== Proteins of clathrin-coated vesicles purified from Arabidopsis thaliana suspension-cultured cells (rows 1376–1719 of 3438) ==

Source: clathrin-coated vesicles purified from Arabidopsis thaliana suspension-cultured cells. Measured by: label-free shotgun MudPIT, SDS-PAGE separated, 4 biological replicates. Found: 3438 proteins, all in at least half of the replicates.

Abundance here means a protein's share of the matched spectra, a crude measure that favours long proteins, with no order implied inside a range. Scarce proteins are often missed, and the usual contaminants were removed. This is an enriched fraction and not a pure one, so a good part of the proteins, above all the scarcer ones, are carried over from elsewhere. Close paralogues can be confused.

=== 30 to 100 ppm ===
3beta-hydroxysteroid-dehydrogenase/decarboxylase isoform 2 (3BETAHSD/D2); ADP,ATP carrier protein 2, chloroplastic (AATP2); Putative calcium-transporting ATPase 13, plasma membrane-type (ACA13); Acetyl-CoA carboxylase 1 (ACC1); ATP-citrate synthase alpha chain protein 1 (ACLA-1); Protein argonaute 2 (AGO2); Peroxisomal fatty acid beta-oxidation multifunctional protein AIM1 (AIM1); Alanine aminotransferase 1, mitochondrial (ALAAT1); Acetolactate synthase, chloroplastic (ALS); Probable glutamate carboxypeptidase AMP1 (AMP1); Rac-like GTP-binding protein ARAC5 (ARAC5); ADP-ribosylation factor 3 (ARF3); Probable E3 ubiquitin-protein ligase ARI5 (ARI5); AT-rich interactive domain-containing protein 4 (ARID4); Asparagine synthetase [glutamine-hydrolyzing] 2 (ASN2); ATPase family AAA domain-containing protein At1g05910 (At1g05910); Probable sugar phosphate/phosphate translocator At1g06470 (At1g06470); Probable protein phosphatase 2C 5 (At1g09160); RING/FYVE/PHD zinc finger superfamily protein (At1g11020); alpha/beta-Hydrolases superfamily protein (At1g11090); Apoptosis inhibitory protein 5 (API5) (At1g29030); Probable polyamine transporter At1g31830 (At1g31830).
Uncharacterized protein At1g32220, chloroplastic (At1g32220); unknown protein (At1g35220); DExH-box ATP-dependent RNA helicase DExH3 (At1g48650); unknown protein (At1g50730); unknown protein (At1g52320); Coatomer subunit beta'-2 (At1g52360); Leucine-rich repeat transmembrane protein kinase (At1g56145); Probable elongation factor 1-gamma 2 (At1g57720); Probable nucleoredoxin 1 (At1g60420); RNA polymerase I subunit 43 (At1g60620); Probable LRR receptor-like serine/threonine-protein kinase At1g63430 (At1g63430); Nucleolar protein (At1g63810); At1g73390 (At1g73390); Protein kinase superfamily protein (At1g73460); Isoflavone reductase homolog P3 (At1g75280); Tetratricopeptide repeat (TPR)-like superfamily protein (At1g78120); SNARE-like superfamily protein (At1g80500); Nodulin MtN21 /EamA-like transporter family protein (At2g05755); HAD-superfamily hydrolase, subfamily IG, 5'-nucleotidase (At2g23890); AT2G24420 protein (At2g24420); Protein MEMO1 (At2g25280); unknown protein (At2g25730).
elongation factor family protein (AT2G31060); Probable fructokinase-1 (At2g31390); unknown protein (At2g31410); S-adenosyl-L-methionine-dependent methyltransferases superfamily protein (At2g31740); Probable methyltransferase PMT25 (At2g34300); Protein of unknown function, DUF642 (AT2G34510.1); P-loop containing nucleoside triphosphate hydrolases superfamily protein (At2g34560); NAD(P)-binding Rossmann-fold superfamily protein (At2g37540); alpha/beta-Hydrolases superfamily protein (At2g39420); Probable methyltransferase PMT11 (At2g39750); Protein kinase superfamily protein (AT2G43230.2); Desiccation-related protein At2g46140 (At2g46140); Late embryogenesis abundant (LEA) hydroxyproline-rich glycoprotein family (At2g46150); Probable pre-mRNA-splicing factor ATP-dependent RNA helicase DEAH3 (At2g47250/At3g62310); Small nuclear ribonucleoprotein Sm D2 (At2g47640); unknown protein (AT2G47960.1); LUC7 related protein (At3g03340); Probable protein phosphatase 2C 35 (At3g06270); Probable inactive receptor kinase At3g08680 (At3g08680); Transducin/WD40 repeat-like superfamily protein (At3g10530); Protein of unknown function (DUF1218) (AT3G15480.1); unknown protein (At3g17350).
hAT dimerisation domain-containing protein (At3g17450); mRNA cap guanine-N(7) methyltransferase 1 (At3g20650); FUNCTIONS IN: molecular_function unknown (At3g25680); Ribosomal protein S21 family protein (At3g26360); GTP-binding protein At3g49725, chloroplastic (At3g49725); Senescence/dehydration-associated protein At3g51250 (At3g51250); protein serine/threonine kinases (At3g51270); unknown protein (AT3G52230.1); AAA-type ATPase family protein (At4g02480); NAD(P)-binding Rossmann-fold superfamily protein (At4g09750); AT4G14350.1; pleckstrin homology (PH) domain-containing protein (AT4G17140.2); O-Glycosyl hydrolases family 17 protein (AT4G17180.1); Acetylornithine deacetylase (At4g17830); G10 family protein (At4g21110); proline-rich spliceosome-associated (PSP) family protein (AT4G21660); Ubiquitin-specific protease family C19-related protein (At4g22290); Leucine-rich repeat protein kinase family protein (At4g22730); MACPF domain-containing protein At4g24290 (At4g24290); Aspartate--tRNA ligase 1, cytoplasmic (At4g26870); unknown protein (At4g27020); Protein of unknown function (DUF1223) (At4g27350).
binding (At4g27750); DNAJ heat shock family protein (At4g28480); Small nuclear ribonucleoprotein family protein (At4g30330); unknown protein (At4g32750); NAD(P)-binding Rossmann-fold superfamily protein (At4g33360); Tetratricopeptide repeat (TPR)-like superfamily protein (At4g39820); LIMR family protein At5g01460 (At5g01460); Protein LURP-one-related 15 (At5g01750); Ribosomal protein S24e family protein (At5g02740); Coatomer subunit delta (At5g05010); Surfeit locus protein 6 (AT5G05210); LETM1-like protein (At5g06220); TLD-domain containing nucleolar protein (AT5G06260.1); Aspartic proteinase-like protein 1 (At5g10080); Plasma-membrane choline transporter family protein (At5g13760); RNA-binding KH domain-containing protein (AT5G15270); ARM repeat superfamily protein (At5g15680); D-xylose-proton symporter-like 2 (At5g17010); alpha/beta-Hydrolases superfamily protein (At5g19050); FUNCTIONS IN: molecular_function unknown (At5g20600); unknown protein (AT5G23200.1); Uncharacterized protein (At5g25590).
Organic solute transporter ostalpha protein (DUF300) (At5g26740); Integral membrane Yip1 family protein (At5g27490); Cytochrome b561 and DOMON domain-containing protein At5g35735 (At5g35735); Probable mitochondrial saccharopine dehydrogenase-like oxidoreductase At5g39410 (At5g39410); DNA primases (AT5G41880.1); Small ribosomal subunit protein mS33 (At5g44710); Thioesterase/thiol ester dehydrase-isomerase superfamily protein (At5g48370); Cytochrome b561, DM13 and DOMON domain-containing protein At5g54830 (At5g54830); Protein kinase superfamily protein (At5g56890); Zinc finger CCCH domain-containing protein 64 (At5g56900); Leucine-rich repeat (LRR) family protein (At5g61240); DCD (Development and Cell Death) domain protein (At5g61910); Probable sphingolipid transporter spinster homolog 2 (At5g64500); 2-oxoglutarate dehydrogenase, E1 component (At5g65750); Ribosomal protein L25/Gln-tRNA synthetase, anti-codon-binding domain (AT5G66860.1); Probable inactive receptor kinase At5g67200 (At5g67200); Autophagy-related protein 18a (ATG18A); ATP synthase gamma chain 1, chloroplastic (ATPC1); BEACH domain-containing protein B (BCHB); Bet1-like SNARE 1-1 (BET11); Serine/threonine-protein kinase BRI1-like 1 (BRL1); Serine/threonine-protein phosphatase BSL1 (BSL1).
Calmodulin-binding transcription activator 3 (CAMTA3); Catalase-3 (CAT3/CAT1/CAT2); Cathepsin B-like protease 2 (CATHB2); DUF21 domain-containing protein At4g14240 (CBSDUF1); CBS domain-containing protein CBSX6 (CBSX6); T-complex protein 1 subunit eta (CCT7); Cell division control protein 48 homolog D (CDC48D); Cell division control protein 48 homolog E (CDC48E); Protein CDC73 homolog (CDC73); Cyclin-dependent kinase B2-2 (CDKB2-2/CDKB2-1); Cellulose synthase A catalytic subunit 3 [UDP-forming] (CESA3); Pre-mRNA cleavage factor Im 25 kDa subunit 2 (CFIS2); Cytokinin dehydrogenase 3 (CKX3); Chaperone protein ClpB3, chloroplastic (CLPB3); Calcium-dependent protein kinase 13 (CPK13); Calcium-dependent protein kinase 28 (CPK28); Cleavage and polyadenylation specificity factor subunit 1 (CPSF160); Cysteine-rich receptor-like protein kinase 10 (CRK10); CDPK-related kinase 6 (CRK6); CDPK-related kinase 8 (CRK8); Cold-responsive protein kinase 1 (CRPK1); Calreticulin-3 (CRT3).
COP9 signalosome complex subunit 3 (CSN3); Peptidyl-prolyl cis-trans isomerase CYP18-2 (CYP18-2); Cysteine proteinase inhibitor 6 (CYS6); AP-3 complex subunit delta (DELTA-ADR); Protein DUF642 L-GALACTONO-1,4-LACTONE-RESPONSIVE GENE 2 (DGR2); Delta(24)-sterol reductase (DIM); Developmentally-regulated G-protein 1 (DRG1); NAD-capped RNA hydrolase DXO1 (DXO1); Calcium-transporting ATPase 4, endoplasmic reticulum-type (ECA4/ECA1); Eukaryotic translation initiation factor 2 subunit alpha (EIF2A); Early nodulin-like protein 13 (ENODL13); Early nodulin-like protein 2 (ENODL2); Bystin (ENP1); Pre-mRNA-splicing factor ATP-dependent RNA helicase DEAH1 (ESP3); Protein EXORDIUM (EXO); Peptidyl-prolyl cis-trans isomerase FKBP12 (FKBP12); FT-interacting protein 4 (FTIP4); Gamma-tubulin complex component 3 (GCP3); GDP-L-fucose synthase 1 (GER1); Protein GID8 homolog (GID8); Lactoylglutathione lyase GLX1 (GLX1); 14-3-3-like protein GF14 mu (GRF9).
Serine/threonine-protein kinase GRIK1 (GRIK1); Glutathione S-transferase F9 (GSTF9); Glutathione S-transferase T1 (GSTT1); DNA gyrase subunit A, chloroplastic/mitochondrial (GYRA); Elongator complex protein 3 (HAG3); Histone deacetylase 19 (HDA19); DExH-box ATP-dependent RNA helicase DExH10 (HEN2); Protein HLB1 (HLB1); Leucine-rich repeat receptor protein kinase HPCA1 (HPCA1); Homoserine kinase (HSK); Receptor-like protein kinase HSL1 (HSL1); Hexokinase-1 (HXK1); Type II inositol polyphosphate 5-phosphatase 15 (IP5P15); Protein IQ-DOMAIN 2 (IQD2); Probable voltage-gated potassium channel subunit beta (KAB1); 3-ketoacyl-CoA thiolase 1, peroxisomal (KAT1); SNF1-related protein kinase catalytic subunit alpha KIN10 (KIN10); L-type lectin-domain containing receptor kinase I.7 (LECRK17); L-type lectin-domain containing receptor kinase I.9 (LECRK19); L-type lectin-domain containing receptor kinase IV.1 (LECRK41); Lon protease homolog 1, mitochondrial (LON1); Lysophospholipid acyltransferase LPEAT2 (LPEAT2).
LEAF RUST 10 DISEASE-RESISTANCE LOCUS RECEPTOR-LIKE PROTEIN KINASE-like 1.2 (LRK10L-1.2); Mannan endo-1,4-beta-mannosidase 5 (MAN5); Methionine aminopeptidase 1A (MAP1A); DNA replication licensing factor MCM2 (MCM2); Midasin (MDN1); Multiple organellar RNA editing factor 8, chloroplastic/mitochondrial (MORF8); Probable mitochondrial-processing peptidase subunit alpha-1, mitochondrial (MPPalpha1); 5-methyltetrahydropteroyltriglutamate--homocysteine methyltransferase 2 (MS2); 5'-methylthioadenosine nucleosidase (MTN1); Membrane-anchored ubiquitin-fold protein 2 (MUB2); Nucleosome assembly protein 1;2 (NAP1;2); Nicotinate phosphoribosyltransferase 2 (NAPRT2/NAPRT1); Nucleobase-ascorbate transporter 1 (NAT1); Nucleobase-ascorbate transporter 11 (NAT11); Nucleobase-ascorbate transporter 3 (NAT3); Nucleobase-ascorbate transporter 5 (NAT5); Zinc finger CCCH domain-containing protein 19 (NERD); Sodium/hydrogen exchanger 6 (NHX6); DExH-box ATP-dependent RNA helicase DExH2 (NIH); Nucleolar complex-associated protein 2 (NOC2); Protein NOI4 (NOI4); Protein NPGR2 (NPGR2).
DNA-directed RNA polymerases II, IV and V subunit 11 (NRPB11); Nuclear transport factor 2 (NTF2); Nuclear pore complex protein NUP98A (NUP98A); Cysteine synthase 1 (OASA1); Threonine dehydratase biosynthetic, chloroplastic (OMR1); Oligopeptide transporter 6 (OPT6); Hyperosmolality-gated Ca2+ permeable channel 1.2 (OSCA1.2); Proteasome subunit alpha type-6-A (PAA1); Bifunctional purple acid phosphatase 26 (PAP26); Patellin-4 (PATL4); Probable serine/threonine-protein kinase PBL11 (PBL11); Probable serine/threonine-protein kinase PBL19 (PBL19); Serine/threonine-protein kinase PBL27 (PBL27); Probable serine/threonine-protein kinase PBL3 (PBL3); Probable serine/threonine-protein kinase PBL9 (PBL9/PBL10/PBL35/…); Protein disulfide-isomerase like 2-2 (PDIL2-2); Probable pyridoxal 5'-phosphate synthase subunit PDX2 (PDX2); Pyrophosphate--fructose 6-phosphate 1-phosphotransferase subunit alpha 1 (PFP-ALPHA1); Auxin efflux carrier component 3 (PIN3); Aquaporin PIP2-2 (PIP2-2/PIP2-1); Plant intracellular Ras-group-related LRR protein 4 (PIRL4); Plastidial pyruvate kinase 1, chloroplastic (PKP1).
Phospholipase D beta 1 (PLDBETA1); Phospholipase D zeta 1 (PLDZETA1); Probable protein phosphatase 2C 23 (PLL4); Peroxisomal and mitochondrial division factor 2 (PMD2); Potassium transporter 3 (POT3); Potassium transporter 7 (POT7); Serine/threonine-protein phosphatase 2A 65 kDa regulatory subunit A alpha isoform (PP2AA1); Serine/threonine-protein phosphatase 2A 65 kDa regulatory subunit A gamma isoform (PP2AA3); Peter Pan-like protein (PPAN); Probable protein phosphatase 2C 1 (PPC6-6); Proline transporter 2 (PROT2); Ribose-phosphate pyrophosphokinase 1, chloroplastic (PRS1); E3 ubiquitin-protein ligase PRT6 (PRT6); Pentatricopeptide repeat-containing protein At1g74850, chloroplastic (PTAC2); PTI1-like tyrosine-protein kinase 3 (PTI13); U-box domain-containing protein 43 (PUB43); Plant UBX domain-containing protein 1 (PUX1); Periodic tryptophan protein 2 (PWP2); Uridine 5'-monophosphate synthase (PYRE-F); GPN-loop GTPase QQT1 (QQT1); Ras-related protein RABA2b (RABA2B); Ras-related protein RABD2a (RABD2A).
Ras-related protein RABG3c (RABG3C); Ras-related protein RABG3e (RABG3E); RAN GTPase-activating protein 1 (RANGAP1); Glycine-rich RNA-binding protein 7 (RBG7); Glycine-rich RNA-binding protein 8 (RBG8); Ribulose bisphosphate carboxylase/oxygenase activase, chloroplastic (RCA); Protein RETICULATA, chloroplastic (RE); Protein REDUCED CHLOROPLAST COVERAGE 3 (REC3); Replication factor C subunit 3 (RFC3); Replication factor C subunit 4 (RFC4); RGG repeats nuclear RNA binding protein C (RGGC); E3 ubiquitin-protein ligase RGLG2 (RGLG2); UDP-arabinopyranose mutase 2 (RGP2); DEAD-box ATP-dependent RNA helicase 18 (RH18); DEAD-box ATP-dependent RNA helicase 30 (RH30); DEAD-box ATP-dependent RNA helicase 6 (RH6/RH12); Protein ROOT HAIR DEFECTIVE 3 (RHD3); Probable LRR receptor-like serine/threonine-protein kinase RKF3 (RKF3); Receptor-like protein kinase 7 (RLK7); Replication protein A 32 kDa subunit A (RPA2A); Large ribosomal subunit protein uL1c (RPL1); Large ribosomal subunit protein bL12cx (RPL12C).
Large ribosomal subunit protein uL13c (RPL13); Large ribosomal subunit protein uL22z (RPL17A); Large ribosomal subunit protein bL28c (RPL28); Large ribosomal subunit protein uL29c (RPL29); Large ribosomal subunit protein eL39z/eL39x (RPL39A); Large ribosomal subunit protein uL6x (RPL9D); Disease resistance protein RPM1 (RPM1); DNA-directed RNA polymerase subunit alpha (rpoA); DNA-directed RNA polymerase subunit beta' (rpoC1); Small ribosomal subunit protein uS17y (RPS11B/RPS11C); Small ribosomal subunit protein uS8x (RPS15AD); Small ribosomal subunit protein eS19y (RPS19B); Exosome complex exonuclease RRP44 homolog A (RRP44A); Serine/arginine-rich splicing factor RSZ22 (RSZ22); Reticulon-like protein B5 (RTNLB5); Glycine-rich RNA-binding protein RZ1B (RZ1B); Stearoyl-[acyl-carrier-protein] 9-desaturase 1, chloroplastic (S-ACP-DES1); S-adenosylmethionine synthase 2 (SAM2); Serine/arginine-rich SC35-like splicing factor SCL30 (SCL30); Serine/arginine-rich SC35-like splicing factor SCL33 (SCL33); Receptor-like serine/threonine-protein kinase SD1-8 (SD18); G-type lectin S-receptor-like serine/threonine-protein kinase SD2-5 (SD25).
Galactolipid galactosyltransferase SFR2, chloroplastic (SFR2); SKP1-like protein 1A (SKP1A); SNAP25 homologous protein SNAP33 (SNAP33); Serine/arginine-rich splicing factor SR34A (SR34A); Protein STRUBBELIG-RECEPTOR FAMILY 6 (SRF6); Protein STABILIZED1 (STA1); Putative elongation factor TypA-like SVR3, chloroplastic (SVR3); SWI/SNF complex subunit SWI3A (SWI3A); Translationally-controlled tumor protein 1 (TCTP1); Receptor-like protein kinase THESEUS 1 (THE1); Formate--tetrahydrofolate ligase (THFS); THO complex subunit 1 (THO1); THO complex subunit 2 (THO2); THO complex subunit 5B (THO5B); Eukaryotic translation initiation factor 3 subunit D (TIF3D1); Serine/threonine-protein kinase TIO (TIO); TOM1-like protein 5 (TOL5); Serine/threonine-protein phosphatase PP1 isozyme 3 (TOPP3); Arogenate dehydrogenase 2, chloroplastic (TYRAAT2); UBP1-associated protein 2C (UBA2C); Ubiquitin-conjugating enzyme E2 36 (UBC36); Ubiquitin carboxyl-terminal hydrolase 3 (UCH3).
Bifunctional UDP-glucose 4-epimerase and UDP-xylose 4-epimerase 1 (UGE1); UMP-CMP kinase 3 (UMK3); Urease accessory protein G (UREG); UDP-glucuronic acid decarboxylase 4 (UXS4); Putative vesicle-associated membrane protein 726 (VAMP726); Mitochondrial outer membrane protein porin 1 (VDAC1); Protein PAF1 homolog (VIP2); Vacuolar protein sorting-associated protein 20 homolog 1 (VPS20.1); Vacuolar protein sorting-associated protein 26B (VPS26B/VPS26A); Vacuolar protein sorting-associated protein 29 (VPS29); Vacuolar protein sorting-associated protein 35B (VPS35B); Vacuolar sorting protein 39 (VPS39); 5'-3' exoribonuclease 2 (XRN2); U3 snoRNP-associated protein-like YAO (YAO).